Sox8 – Transcription factor SOX-8 in Mus musculus

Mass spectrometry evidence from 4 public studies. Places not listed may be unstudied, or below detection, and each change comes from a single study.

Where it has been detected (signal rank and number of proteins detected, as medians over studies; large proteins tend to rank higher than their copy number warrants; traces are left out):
  neural stem cells — no. 2700 of 4000 (1 study)
  spinal cord stem cell cultures — no. 3800 of 7700 (1 study)
  striatum — no. 5500 of 8800 (1 study)

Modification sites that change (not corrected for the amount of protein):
  S339 phosphorylation (Q04886): pilocarpine-induced status epilepticus vs mock treatment, both 24 h after, diazepam given to both, in hippocampus of adult male C57BL/6N mice: 1.3× lower (n=4)